## SM 32:0

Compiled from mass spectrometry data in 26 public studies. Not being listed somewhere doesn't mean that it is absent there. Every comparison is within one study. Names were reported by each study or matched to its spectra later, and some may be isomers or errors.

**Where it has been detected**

- blood plasma (Homo sapiens)  8 studies
- blood serum (Homo sapiens)  3 studies
- sciatic nerve (Mus musculus)  3 studies
- Huh-7 Lok cells (Homo sapiens)  2 studies
- kidney (Mus musculus)  2 studies
- blood plasma (Mus musculus)  2 studies
- eggs (Aedes albopictus)  1 study
- Huh7 cells (Homo sapiens)  1 study
- GSC 8-11 cells (Homo sapiens)  1 study
- pancreatic cyst fluid (Homo sapiens)  1 study
- umbilical cord blood plasma (Homo sapiens)  1 study
- cord blood plasma (Homo sapiens)  1 study
- adipose stem cells (Homo sapiens)  1 study
- A549 cells (Homo sapiens)  1 study
- retina (Mus musculus)  1 study
- dorsal root ganglion (Mus musculus)  1 study
- macrophages (Mus musculus)  1 study
- lung airways (Mus musculus)  1 study
- blood plasma (Rattus norvegicus)  1 study
- supraspinatus muscle (Rattus norvegicus)  1 study
- distal colon (Rattus norvegicus)  1 study

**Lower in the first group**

- diet reversal to 10% fat vs continued high-fat diet, both with streptozotocin, at 24 weeks, in blood plasma of male C57BL/6 mice: 2.7x (n=9)